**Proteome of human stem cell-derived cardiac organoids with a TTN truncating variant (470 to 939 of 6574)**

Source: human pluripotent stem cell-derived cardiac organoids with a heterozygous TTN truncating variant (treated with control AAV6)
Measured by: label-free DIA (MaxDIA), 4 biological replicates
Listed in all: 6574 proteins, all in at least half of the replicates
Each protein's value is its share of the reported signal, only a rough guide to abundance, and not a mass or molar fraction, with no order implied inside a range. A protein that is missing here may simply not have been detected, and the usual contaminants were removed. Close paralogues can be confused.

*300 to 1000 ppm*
Gene	Accession	Description
ACADM	P11310	Medium-chain specific acyl-CoA dehydrogenase, mitochondrial
ACOT13	Q9NPJ3	Acyl-coenzyme A thioesterase 13
AFG3L2	Q9Y4W6	Mitochondrial inner membrane m-AAA protease component AFG3L2
APOBEC2	Q9Y235	C->U-editing enzyme APOBEC-2
ARHGAP1	Q07960	Rho GTPase-activating protein 1
ATP5PF	P18859	ATP synthase peripheral stalk subunit F6, mitochondrial
CACNA2D2	Q9NY47	Voltage-dependent calcium channel subunit alpha-2/delta-2
CALU	O43852	Calumenin
CAT	P04040	Catalase
CDK4	P11802	Cyclin-dependent kinase 4
CLIC1	O00299	Chloride intracellular channel protein 1
COL2A1	P02458	Collagen alpha-1(II) chain
CYB5R3	P00387	NADH-cytochrome b5 reductase 3
DLAT	P10515	Dihydrolipoyllysine-residue acetyltransferase component of pyruvate dehydrogenase complex, mitochondrial
DPYSL2	Q16555	Dihydropyrimidinase-related protein 2
ECHS1	P30084	Enoyl-CoA hydratase, mitochondrial
EEF1B2	P24534	Elongation factor 1-beta
GART	P22102	Trifunctional purine biosynthetic protein adenosine-3
GLO1	Q04760	Lactoylglutathione lyase
GNAI2	P04899	Guanine nucleotide-binding protein G(i) subunit alpha-2
HADH	Q16836	Hydroxyacyl-coenzyme A dehydrogenase, mitochondrial
PA2G4	Q9UQ80	Proliferation-associated protein 2G4
PDGFRB	P09619	Platelet-derived growth factor receptor beta
PDLIM3	Q53GG5	PDZ and LIM domain protein 3
PGD	P52209	6-phosphogluconate dehydrogenase, decarboxylating
PHGDH	O43175	D-3-phosphoglycerate dehydrogenase
PLCG1	P19174	1-phosphatidylinositol 4,5-bisphosphate phosphodiesterase gamma-1
PRKAR1A	P10644	cAMP-dependent protein kinase type I-alpha regulatory subunit
PSMA4	P25789	Proteasome subunit alpha type-4
PSMA6	P60900	Proteasome subunit alpha type-6
PSMD11	O00231	26S proteasome non-ATPase regulatory subunit 11
RPL13A	P40429	Large ribosomal subunit protein uL13
RPL15	P61313	Large ribosomal subunit protein eL15
RPL24	P83731	Large ribosomal subunit protein eL24
RPS21	P63220	Small ribosomal subunit protein eS21
SEPTIN7	Q16181	Septin-7
SFN	P31947	14-3-3 protein sigma
SLC4A1	P02730	Band 3 anion transport protein
SMPD4	Q9NXE4	Sphingomyelin phosphodiesterase 4
SRPX	P78539	Sushi repeat-containing protein SRPX
SRSF6	Q13247	Serine/arginine-rich splicing factor 6
STIP1	P31948	Stress-induced-phosphoprotein 1
TAF15	Q92804	TATA-binding protein-associated factor 2N
TRA2B	P62995	Transformer-2 protein homolog beta
USP5	P45974	Ubiquitin carboxyl-terminal hydrolase 5
XRCC5	P13010	X-ray repair cross-complementing protein 5

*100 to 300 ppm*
Gene	Protein id	Name
ABLIM1	O14639	Actin-binding LIM protein 1
ACAA2	P42765	3-ketoacyl-CoA thiolase, mitochondrial
ACAT1	P24752	Acetyl-CoA acetyltransferase, mitochondrial
ACP1	P24666	Low molecular weight phosphotyrosine protein phosphatase
ACTR1A	P61163	Alpha-centractin
ACTR2	P61160	Actin-related protein 2
ACTR3	P61158	Actin-related protein 3
ADH5	P11766	Alcohol dehydrogenase class-3
AGK	Q53H12	Acylglycerol kinase, mitochondrial
AGRN	O00468	Agrin
AIFM1	O95831	Apoptosis-inducing factor 1, mitochondrial
AK2	P54819	Adenylate kinase 2, mitochondrial
AK3	Q9UIJ7	GTP:AMP phosphotransferase AK3, mitochondrial
AKR1A1	P14550	Aldo-keto reductase family 1 member A1
ALDH2	P05091	Aldehyde dehydrogenase, mitochondrial
ALDH4A1	P30038	Delta-1-pyrroline-5-carboxylate dehydrogenase, mitochondrial
ALDH7A1	P49419	Alpha-aminoadipic semialdehyde dehydrogenase
ALDH9A1	P49189	4-trimethylaminobutyraldehyde dehydrogenase
ALYREF	Q86V81	THO complex subunit 4
ANLN	Q9NQW6	Anillin
ANP32B	Q92688	Acidic leucine-rich nuclear phosphoprotein 32 family member B
ANXA1	P04083	Annexin A1
ANXA3	P12429	Annexin A3
API5	Q9BZZ5	Apoptosis inhibitor 5
APOE	P02649	Apolipoprotein E
APRT	P07741	Adenine phosphoribosyltransferase
AQR	O60306	RNA helicase aquarius
ARF4	P18085	ADP-ribosylation factor 4
ARHGAP5	Q13017	Rho GTPase-activating protein 5
ARHGDIA	P52565	Rho GDP-dissociation inhibitor 1
ARHGEF11	O15085	Rho guanine nucleotide exchange factor 11
ARHGEF18	Q6ZSZ5	Rho guanine nucleotide exchange factor 18
ARIH2	O95376	E3 ubiquitin-protein ligase ARIH2
ARL6IP5	O75915	PRA1 family protein 3
ARMT1	Q9H993	Damage-control phosphatase ARMT1
ARPC3	O15145	Actin-related protein 2/3 complex subunit 3
ARPC4	P59998	Actin-related protein 2/3 complex subunit 4
ARPC5	O15511	Actin-related protein 2/3 complex subunit 5
ASB8	Q9H765	Ankyrin repeat and SOCS box protein 8
ATAD3A	Q9NVI7	ATPase family AAA domain-containing protein 3A
ATIC	P31939	Bifunctional purine biosynthesis protein ATIC
ATP6V1A	P38606	V-type proton ATPase catalytic subunit A
BAZ1A	Q9NRL2	Bromodomain adjacent to zinc finger domain protein 1A
BRAT1	Q6PJG6	Integrator complex assembly factor BRAT1
BRK1	Q8WUW1	Protein BRICK1
C1QBP	Q07021	Complement component 1 Q subcomponent-binding protein, mitochondrial
CAP1	Q01518	Adenylyl cyclase-associated protein 1
CAPN1	P07384	Calpain-1 catalytic subunit
CAPN2	P17655	Calpain-2 catalytic subunit
CAPZA1	P52907	F-actin-capping protein subunit alpha-1
CAPZA2	P47755	F-actin-capping protein subunit alpha-2
CARHSP1	Q9Y2V2	Calcium-regulated heat-stable protein 1
CBX3	Q13185	Chromobox protein homolog 3
CBX5	P45973	Chromobox protein homolog 5
CCDC47	Q96A33	PAT complex subunit CCDC47
CD59	P13987	CD59 glycoprotein
CDC42	P60953	Cell division control protein 42 homolog
CDK7	P50613	Cyclin-dependent kinase 7
CHCHD3	Q9NX63	MICOS complex subunit MIC19
CIRBP	Q14011	Cold-inducible RNA-binding protein
CKMT2	P17540	Creatine kinase S-type, mitochondrial
COL5A1	P20908	Collagen alpha-1(V) chain
COX7C	P15954	Cytochrome c oxidase subunit 7C, mitochondrial
CPOX	P36551	Oxygen-dependent coproporphyrinogen-III oxidase, mitochondrial
CPVL	Q9H3G5	Probable serine carboxypeptidase CPVL
CRMP1	Q14194	Dihydropyrimidinase-related protein 1
CSDE1	O75534	Cold shock domain-containing protein E1
CSNK2A1/CSNK2A3	P68400	Casein kinase II subunit alpha
CSNK2B	P67870	Casein kinase II subunit beta
CSTB	P04080	Cystatin-B
CTNNA3	Q9UI47	Catenin alpha-3
CTNNB1	P35222	Catenin beta-1
CTSC	P53634	Dipeptidyl peptidase 1
CTSF	A0A024R5G9	Cathepsin F
CTTN	Q14247	Src substrate cortactin
CYC1	P08574	Cytochrome c1, heme protein, mitochondrial
DARS1	P14868	Aspartate--tRNA ligase, cytoplasmic
DBN1	Q16643	Drebrin
DCAF6	Q58WW2	DDB1- and CUL4-associated factor 6
DCN	P07585	Decorin
DCTN3	O75935	Dynactin subunit 3
DDOST	P39656	Dolichyl-diphosphooligosaccharide--protein glycosyltransferase 48 kDa subunit
DDT/DDTL	P30046	D-dopachrome decarboxylase
DDX1	Q92499	ATP-dependent RNA helicase DDX1
DDX21	Q9NR30	Nucleolar RNA helicase 2
DDX3X	O00571	ATP-dependent RNA helicase DDX3X
DECR1	Q16698	2,4-dienoyl-CoA reductase [(3E)-enoyl-CoA-producing], mitochondrial
DHX15	O43143	ATP-dependent RNA helicase DHX15
DIS3L2	Q8IYB7	DIS3-like exonuclease 2
DNAJB1	P25685	DnaJ homolog subfamily B member 1
DNAJC3	Q13217	DnaJ homolog subfamily C member 3
DNM1L	O00429	Dynamin-1-like protein
DUSP3	P51452	Dual specificity protein phosphatase 3
DYNC1I2	Q13409	Cytoplasmic dynein 1 intermediate chain 2
ECI1	P42126	Enoyl-CoA delta isomerase 1, mitochondrial
ECI2	O75521	Enoyl-CoA delta isomerase 2
EIF1AY	O14602	Eukaryotic translation initiation factor 1A, Y-chromosomal
EIF1B	O60739	Eukaryotic translation initiation factor 1b
EIF3A	Q14152	Eukaryotic translation initiation factor 3 subunit A
EIF3B	P55884	Eukaryotic translation initiation factor 3 subunit B
EIF3F	O00303	Eukaryotic translation initiation factor 3 subunit F
EIF3H	O15372	Eukaryotic translation initiation factor 3 subunit H
EIF3I	Q13347	Eukaryotic translation initiation factor 3 subunit I
EIF4A2	Q14240	Eukaryotic initiation factor 4A-II
EIF4A3	P38919	Eukaryotic initiation factor 4A-III
EIF4E	P06730	Eukaryotic translation initiation factor 4E
EIF4G2	P78344	Eukaryotic translation initiation factor 4 gamma 2
EIF6	P56537	Eukaryotic translation initiation factor 6
ELAVL1	Q15717	ELAV-like protein 1
EMILIN2	Q9BXX0	EMILIN-2
EPB41L5	Q9HCM4	Band 4.1-like protein 5
EPRS1	P07814	Bifunctional glutamate/proline--tRNA ligase
ERGIC2	Q96RQ1	Endoplasmic reticulum-Golgi intermediate compartment protein 2
ERP29	P30040	Endoplasmic reticulum resident protein 29
ESD	P10768	S-formylglutathione hydrolase
FAHD1	Q6P587	Oxaloacetate tautomerase FAHD1, mitochondrial
FBL	P22087	rRNA 2'-O-methyltransferase fibrillarin
FBN1	P35555	Fibrillin-1
FDPS	P14324	Farnesyl pyrophosphate synthase
FEM1B	Q9UK73	Protein fem-1 homolog B
FERMT2	Q96AC1	Fermitin family homolog 2
FKBP1A	P62942	Peptidyl-prolyl cis-trans isomerase FKBP1A
FKBP3	Q00688	Peptidyl-prolyl cis-trans isomerase FKBP3
FLNA	P21333	Filamin-A
FMOD	Q06828	Fibromodulin
FTH1	P02794	Ferritin heavy chain
FTL	P02792	Ferritin light chain
FUS	P35637	RNA-binding protein FUS
FXR1	P51114	RNA-binding protein FXR1
GAA	P10253	Lysosomal alpha-glucosidase
GAMT	Q14353	Guanidinoacetate N-methyltransferase
GARS1	P41250	Glycine--tRNA ligase
GATD3	P0DPI2	Glutamine amidotransferase-like class 1 domain-containing protein 3, mitochondrial
GLB1	P16278	Beta-galactosidase
GLG1	Q92896	Golgi apparatus protein 1
GLUD1/GLUD2	P00367	Glutamate dehydrogenase 1, mitochondrial
GNB1	P62873	Guanine nucleotide-binding protein G(I)/G(S)/G(T) subunit beta-1
GNG12	Q9UBI6	Guanine nucleotide-binding protein G(I)/G(S)/G(O) subunit gamma-12
GNL1	P36915	Guanine nucleotide-binding protein-like 1
GRHPR	Q9UBQ7	Glyoxylate reductase/hydroxypyruvate reductase
GSTK1	Q9Y2Q3	Glutathione S-transferase kappa 1
GSTM2	P28161	Glutathione S-transferase Mu 2
GSTO1	P78417	Glutathione S-transferase omega-1
GYS1	P13807	Glycogen [starch] synthase, muscle
H1-0	P07305	Histone H1.0
H1-5	P16401	Histone H1.5
H2BC21/H2BC3/H2BC17/…	Q16778	Histone H2B type 2-E
HAGH	Q16775	Hydroxyacylglutathione hydrolase, mitochondrial
HDGFL2	Q7Z4V5	Hepatoma-derived growth factor-related protein 2
HINT2	Q9BX68	Adenosine 5'-monophosphoramidase HINT2
HMGA2	P52926	High mobility group protein HMGI-C
HNRNPAB	Q99729	Heterogeneous nuclear ribonucleoprotein A/B
HNRNPF	P52597	Heterogeneous nuclear ribonucleoprotein F
HNRNPH2	P55795	Heterogeneous nuclear ribonucleoprotein H2
HNRNPUL2	Q1KMD3	Heterogeneous nuclear ribonucleoprotein U-like protein 2
HRC	P23327	Sarcoplasmic reticulum histidine-rich calcium-binding protein
HRG	P04196	Histidine-rich glycoprotein
HSCB	Q8IWL3	Iron-sulfur cluster co-chaperone protein HscB
HSDL2	Q6YN16	Hydroxysteroid dehydrogenase-like protein 2
HSPA4	P34932	Heat shock 70 kDa protein 4
HSPB3	Q12988	Heat shock protein beta-3
HTT	P42858	Huntingtin
HYOU1	Q9Y4L1	Hypoxia up-regulated protein 1
IARS2	Q9NSE4	Isoleucine--tRNA ligase, mitochondrial
IDE	P14735	Insulin-degrading enzyme
IDH1	O75874	Isocitrate dehydrogenase [NADP] cytoplasmic
IDH3B	O43837	Isocitrate dehydrogenase [NAD] subunit beta, mitochondrial
IDH3G	P51553	Isocitrate dehydrogenase [NAD] subunit gamma, mitochondrial
IFT27	Q9BW83	Intraflagellar transport protein 27 homolog
IGF2BP3	O00425	Insulin-like growth factor 2 mRNA-binding protein 3
ILF2	Q12905	Interleukin enhancer-binding factor 2
ILF3	Q12906	Interleukin enhancer-binding factor 3
IMPA1	P29218	Inositol monophosphatase 1
IMPDH2	P12268	Inosine-5'-monophosphate dehydrogenase 2
ISOC1	Q96CN7	Isochorismatase domain-containing protein 1
ITCH	Q96J02	E3 ubiquitin-protein ligase Itchy homolog
KGD4	P82909	Alpha-ketoglutarate dehydrogenase component 4
KHDRBS1	Q07666	KH domain-containing, RNA-binding, signal transduction-associated protein 1
KHSRP	Q92945	Far upstream element-binding protein 2
KIF16B	Q96L93	Kinesin-like protein KIF16B
KPNB1	Q14974	Importin subunit beta-1
KTN1	Q86UP2	Kinectin
LAMB2	P55268	Laminin subunit beta-2
LAMP1	P11279	Lysosome-associated membrane glycoprotein 1
LGALS1	P09382	Galectin-1
LGALS3	P17931	Galectin-3
LIN7A	O14910	Protein lin-7 homolog A
LMAN2	Q12907	Vesicular integral-membrane protein VIP36
LMNB2	Q03252	Lamin-B2
LOXL2	Q9Y4K0	Lysyl oxidase homolog 2
LRP1	Q07954	Prolow-density lipoprotein receptor-related protein 1
LRPPRC	P42704	Leucine-rich PPR motif-containing protein, mitochondrial
LRRC10	Q5BKY1	Leucine-rich repeat-containing protein 10
LUM	P51884	Lumican
MACROH2A1	O75367	Core histone macro-H2A.1
MACROH2A2	Q9P0M6	Core histone macro-H2A.2
MAGOH/MAGOHB	P61326	Protein mago nashi homolog
MAP1B	P46821	Microtubule-associated protein 1B
MAP4	A0A804HKE7	Microtubule-associated protein
MAPRE1	Q15691	Microtubule-associated protein RP/EB family member 1
MFAP2	P55001	Microfibrillar-associated protein 2
MMP15	P51511	Matrix metalloproteinase-15
MRPS7	Q9Y2R9	Small ribosomal subunit protein uS7m
MT-ATP6	P00846	ATP synthase F(0) complex subunit a
MT-ATP8	P03928	ATP synthase F(0) complex subunit 8
MTHFD1	P11586	C-1-tetrahydrofolate synthase, cytoplasmic
MYH1	P12882	Myosin-1
MYL9	P24844	Myosin regulatory light polypeptide 9
MYO6	Q9UM54	Unconventional myosin-VI
MYO9B	Q13459	Unconventional myosin-IXb
MYOM1	P52179	Myomesin-1
NACA	E9PAV3	Nascent polypeptide-associated complex subunit alpha, muscle-specific form
NANS	Q9NR45	N-acetylneuraminate-9-phosphate synthase
NARS1	O43776	Asparagine--tRNA ligase, cytoplasmic
NASP	P49321	Nuclear autoantigenic sperm protein
NAXD	Q8IW45	ATP-dependent (S)-NAD(P)H-hydrate dehydratase
NDUFA5	Q16718	NADH dehydrogenase [ubiquinone] 1 alpha subcomplex subunit 5
NDUFA6	P56556	NADH dehydrogenase [ubiquinone] 1 alpha subcomplex subunit 6
NDUFA9	Q16795	NADH dehydrogenase [ubiquinone] 1 alpha subcomplex subunit 9, mitochondrial
NDUFB11	Q9NX14	NADH dehydrogenase [ubiquinone] 1 beta subcomplex subunit 11, mitochondrial
NDUFB4	O95168	NADH dehydrogenase [ubiquinone] 1 beta subcomplex subunit 4
NDUFB5	O43674	NADH dehydrogenase [ubiquinone] 1 beta subcomplex subunit 5, mitochondrial
NDUFB7	P17568	NADH dehydrogenase [ubiquinone] 1 beta subcomplex subunit 7
NDUFB9	Q9Y6M9	NADH dehydrogenase [ubiquinone] 1 beta subcomplex subunit 9
NDUFS2	O75306	NADH dehydrogenase [ubiquinone] iron-sulfur protein 2, mitochondrial
NDUFS6	O75380	NADH dehydrogenase [ubiquinone] iron-sulfur protein 6, mitochondrial
NDUFS7	O75251	NADH dehydrogenase [ubiquinone] iron-sulfur protein 7, mitochondrial
NDUFS8	O00217	NADH dehydrogenase [ubiquinone] iron-sulfur protein 8, mitochondrial
NDUFV1	P49821	NADH dehydrogenase [ubiquinone] flavoprotein 1, mitochondrial
NDUFV2	P19404	NADH dehydrogenase [ubiquinone] flavoprotein 2, mitochondrial
NEBL	O76041	Nebulette
NEDD8	Q15843	Ubiquitin-like protein NEDD8
NEXN	Q0ZGT2	Nexilin
NIBAN2	Q96TA1	Protein Niban 2
NIPSNAP1	Q9BPW8	Protein NipSnap homolog 1
NIPSNAP3A	Q9UFN0	Protein NipSnap homolog 3A
NOL6	Q9H6R4	Nucleolar protein 6
NPEPPS	P55786	Puromycin-sensitive aminopeptidase
NPTN	Q9Y639	Neuroplastin
NUBP1	P53384	Cytosolic Fe-S cluster assembly factor NUBP1
NUBP2	Q9Y5Y2	Cytosolic Fe-S cluster assembly factor NUBP2
NUDT16L1	Q9BRJ7	Tudor-interacting repair regulator protein
NUDT4	Q9NZJ9	Diphosphoinositol polyphosphate phosphohydrolase 2
NUDT9	Q9BW91	ADP-ribose pyrophosphatase, mitochondrial
OCIAD1	Q9NX40	OCIA domain-containing protein 1
OGDH	Q02218	2-oxoglutarate dehydrogenase complex component E1
OGT	O15294	UDP-N-acetylglucosamine--peptide N-acetylglucosaminyltransferase 110 kDa subunit
OTUB1	Q96FW1	Ubiquitin thioesterase OTUB1
OXCT1	P55809	Succinyl-CoA:3-ketoacid coenzyme A transferase 1, mitochondrial
PABPC1	P11940	Polyadenylate-binding protein 1
PABPC4	Q13310	Polyadenylate-binding protein 4
PAFAH1B1	P43034	Platelet-activating factor acetylhydrolase IB subunit beta
PAICS	P22234	Bifunctional phosphoribosylaminoimidazole carboxylase/phosphoribosylaminoimidazole succinocarboxamide synthetase
PALLD	Q8WX93	Palladin
PALM2AKAP2	Q9Y2D5	PALM2-AKAP2 fusion protein
PARP1	P09874	Poly [ADP-ribose] polymerase 1
PCBP2	Q15366	Poly(rC)-binding protein 2
PCMT1	P22061	Protein-L-isoaspartate(D-aspartate) O-methyltransferase
PCNA	P12004	Proliferating cell nuclear antigen
PDIA4	P13667	Protein disulfide-isomerase A4
PFKM	P08237	ATP-dependent 6-phosphofructokinase, muscle type
PFN2	P35080	Profilin-2
PGAM5	Q96HS1	Serine/threonine-protein phosphatase PGAM5, mitochondrial
PGRMC2	O15173	Membrane-associated progesterone receptor component 2
PLBD1	Q6P4A8	Phospholipase B-like 1
PLBD2	Q8NHP8	Putative phospholipase B-like 2
PLN	P26678	Phospholamban
POLR1A	O95602	DNA-directed RNA polymerase I subunit RPA1
POPDC1	Q8NE79	Popeye domain-containing protein 1
PPIL1	Q9Y3C6	Peptidyl-prolyl cis-trans isomerase-like 1
PPP1CB	P62140	Serine/threonine-protein phosphatase PP1-beta catalytic subunit
PPP1R12A	O14974	Protein phosphatase 1 regulatory subunit 12A
PPP1R12B	O60237	Protein phosphatase 1 regulatory subunit 12B
PPP2CB	P62714	Serine/threonine-protein phosphatase 2A catalytic subunit beta isoform
PPP6R2	O75170	Serine/threonine-protein phosphatase 6 regulatory subunit 2
PRCP	P42785	Lysosomal Pro-X carboxypeptidase
PRKACA	P17612	cAMP-dependent protein kinase catalytic subunit alpha
PRKAR1B	P31321	cAMP-dependent protein kinase type I-beta regulatory subunit
PRMT1	Q99873	Protein arginine N-methyltransferase 1
PRPF19	Q9UMS4	Pre-mRNA-processing factor 19
PRPS1	P60891	Ribose-phosphate pyrophosphokinase 1
PSMA1	P25786	Proteasome subunit alpha type-1
PSMA2	P25787	Proteasome subunit alpha type-2
PSMA3	P25788	Proteasome subunit alpha type-3
PSMB1	P20618	Proteasome subunit beta type-1
PSMB2	P49721	Proteasome subunit beta type-2
PSMB3	P49720	Proteasome subunit beta type-3
PSMB4	P28070	Proteasome subunit beta type-4
PSMB5	P28074	Proteasome subunit beta type-5
PSMB6	P28072	Proteasome subunit beta type-6
PSMC1	P62191	26S proteasome regulatory subunit 4
PSMC2	P35998	26S proteasome regulatory subunit 7
PSMC3	P17980	26S proteasome regulatory subunit 6A
PSMC4	P43686	26S proteasome regulatory subunit 6B
PSMC5	P62195	26S proteasome regulatory subunit 8
PSMC6	P62333	26S proteasome regulatory subunit 10B
PSMD1	Q99460	26S proteasome non-ATPase regulatory subunit 1
PSMD12	O00232	26S proteasome non-ATPase regulatory subunit 12
PSMD3	O43242	26S proteasome non-ATPase regulatory subunit 3
PSMD4	P55036	26S proteasome non-ATPase regulatory subunit 4
PSME2	Q9UL46	Proteasome activator complex subunit 2
PTBP1	P26599	Polypyrimidine tract-binding protein 1
QKI	Q96PU8	KH domain-containing RNA-binding protein QKI
RAB14	P61106	Ras-related protein Rab-14
RAB2A	P61019	Ras-related protein Rab-2A
RAB5C	P51148	Ras-related protein Rab-5C
RAB7A	P51149	Ras-related protein Rab-7a
RAC1	P63000	Ras-related C3 botulinum toxin substrate 1
RAP1B/RAP1BL	P61224	Ras-related protein Rap-1b
RAP2B	P61225	Ras-related protein Rap-2b
RBBP7	Q16576	Histone-binding protein RBBP7
RBL2	Q08999	Retinoblastoma-like protein 2
RBM26	Q5T8P6	RNA-binding protein 26
RBM3	P98179	RNA-binding protein 3
RBM8A	Q9Y5S9	RNA-binding protein 8A
RCC2	Q9P258	Protein RCC2
RHOC	P08134	Rho-related GTP-binding protein RhoC
RNH1	P13489	Ribonuclease inhibitor
RO60	P10155	RNA-binding protein RO60
RPL10A	P62906	Large ribosomal subunit protein uL1
RPL18A	Q02543	Large ribosomal subunit protein eL20
RPL19	P84098	Large ribosomal subunit protein eL19
RPL23	P62829	Large ribosomal subunit protein uL14
RPL26/RPL26L1	P61254	Large ribosomal subunit protein uL24
RPL27	P61353	Large ribosomal subunit protein eL27
RPL28	P46779	Large ribosomal subunit protein eL28
RPL31	P62899	Large ribosomal subunit protein eL31
RPL32	P62910	Large ribosomal subunit protein eL32
RPL34	P49207	Large ribosomal subunit protein eL34
RPL35A	P18077	Large ribosomal subunit protein eL33
RPL37A	P61513	Large ribosomal subunit protein eL43
RPN1	P04843	Dolichyl-diphosphooligosaccharide--protein glycosyltransferase subunit 1
RPN2	P04844	Dolichyl-diphosphooligosaccharide--protein glycosyltransferase subunit 2
RPS10	P46783	Small ribosomal subunit protein eS10
RPS17	P08708	Small ribosomal subunit protein eS17
RPS24	P62847	Small ribosomal subunit protein eS24
RPS25	P62851	Small ribosomal subunit protein eS25
RPS27	P42677	Small ribosomal subunit protein eS27
RPS29	P62273	Small ribosomal subunit protein uS14
RPS5	P46782	Small ribosomal subunit protein uS7
RPS6	P62753	Small ribosomal subunit protein eS6
RRP12	Q5JTH9	RRP12-like protein
RTCA	O00442	RNA 3'-terminal phosphate cyclase
RTCB	Q9Y3I0	RNA-splicing ligase RtcB homolog
RTN2	O75298	Reticulon-2
RTN4	Q9NQC3	Reticulon-4
RTRAF	Q9Y224	RNA transcription, translation and transport factor protein
RUVBL1	Q9Y265	RuvB-like 1
RUVBL2	Q9Y230	RuvB-like 2
S100A10	P60903	Protein S100-A10
SCEL	O95171	Sciellin
SCP2	P22307	Sterol carrier protein 2
SDHB	P21912	Succinate dehydrogenase [ubiquinone] iron-sulfur subunit, mitochondrial
SEPTIN2	Q15019	Septin-2
SEPTIN9	Q9UHD8	Septin-9
SERPINA3	P01011	Alpha-1-antichymotrypsin
SERPINB6	P35237	Serpin B6
SF1	Q15637	Splicing factor 1
SF3B1	O75533	Splicing factor 3B subunit 1
SFSWAP	Q12872	Splicing factor, suppressor of white-apricot homolog
SFXN1	Q9H9B4	Sideroflexin-1
SH3BGR	P55822	SH3 domain-binding glutamic acid-rich protein
SHMT2	P34897	Serine hydroxymethyltransferase, mitochondrial
SKIC3	Q6PGP7	Superkiller complex protein 3
SKP1	P63208	S-phase kinase-associated protein 1
SLC12A4	Q9UP95	Solute carrier family 12 member 4
SLC25A11	Q02978	Mitochondrial 2-oxoglutarate/malate carrier protein
SLC25A12	O75746	Electrogenic aspartate/glutamate antiporter SLC25A12, mitochondrial
SLC35A4	L0R6Q1	SLC35A4 upstream open reading frame protein
SNRPB/SNRPN	P14678	Small nuclear ribonucleoprotein-associated proteins B and B'
SNRPD1	P62314	Small nuclear ribonucleoprotein Sm D1
SNRPE	P62304	Small nuclear ribonucleoprotein E
SNU13	P55769	NHP2-like protein 1
SNX5	Q9Y5X3	Sorting nexin-5
SPTB	P11277	Spectrin beta chain, erythrocytic
SPTBN2	O15020	Spectrin beta chain, non-erythrocytic 2
SRP14	P37108	Signal recognition particle 14 kDa protein
SRP54	P61011	Signal recognition particle subunit SRP54
SRP9	P49458	Signal recognition particle 9 kDa protein
SSR1	P43307	Translocon-associated protein subunit alpha
ST13/ST13P5/ST13P4	P50502	Hsc70-interacting protein
STRAP	Q9Y3F4	Serine-threonine kinase receptor-associated protein
SUB1	P53999	Activated RNA polymerase II transcriptional coactivator p15
SUCLA2	Q9P2R7	Succinate--CoA ligase [ADP-forming] subunit beta, mitochondrial
SYNCRIP	O60506	Heterogeneous nuclear ribonucleoprotein Q
SYNE2	Q8WXH0	Nesprin-2
TAGLN2	P37802	Transgelin-2
TALDO1	P37837	Transaldolase
TARDBP	Q13148	TAR DNA-binding protein 43
TATDN1	Q6P1N9	Deoxyribonuclease TATDN1
TBC1D17	Q9HA65	TBC1 domain family member 17
TERF2IP	Q9NYB0	Telomeric repeat-binding factor 2-interacting protein 1
THBS1	P07996	Thrombospondin-1
THOC6	Q86W42	THO complex subunit 6
THOP1	P52888	Thimet oligopeptidase
TINAGL1	Q9GZM7	Tubulointerstitial nephritis antigen-like
TMED10	P49755	Transmembrane emp24 domain-containing protein 10
TMOD1	P28289	Tropomodulin-1
TMPO	P42166	Lamina-associated polypeptide 2, isoform alpha
TMSB4X	P62328	Thymosin beta-4
TNC	P24821	Tenascin
TNNI3	P19429	Troponin I, cardiac muscle
TOMM22	Q9NS69	Mitochondrial import receptor subunit TOM22 homolog
TOP1	P11387	DNA topoisomerase 1
TP53BP1	Q12888	TP53-binding protein 1
TPMT	P51580	Thiopurine S-methyltransferase
TPP1	O14773	Tripeptidyl-peptidase 1
TPT1	P13693	Translationally-controlled tumor protein
TRIM55	Q9BYV6	Tripartite motif-containing protein 55
TRIOBP	Q9H2D6	TRIO and F-actin-binding protein
TRRAP	Q9Y4A5	Transformation/transcription domain-associated protein
TTC13	Q8NBP0	Tetratricopeptide repeat protein 13
TXN	P10599	Thioredoxin
TXNDC5	Q8NBS9	Thioredoxin domain-containing protein 5
U2AF2	P26368	Splicing factor U2AF 65 kDa subunit
UBA2	Q9UBT2	SUMO-activating enzyme subunit 2
UBE2L3/UBE2L5	P68036	Ubiquitin-conjugating enzyme E2 L3
UBE2N/UBE2NL	P61088	Ubiquitin-conjugating enzyme E2 N
USP14	P54578	Ubiquitin carboxyl-terminal hydrolase 14
VAPA	Q9P0L0	Vesicle-associated membrane protein-associated protein A
XPO1	O14980	Exportin-1
YJU2	Q9BW85	Splicing factor YJU2
YWHAH	Q04917	14-3-3 protein eta
ZMYM3	Q14202	Zinc finger MYM-type protein 3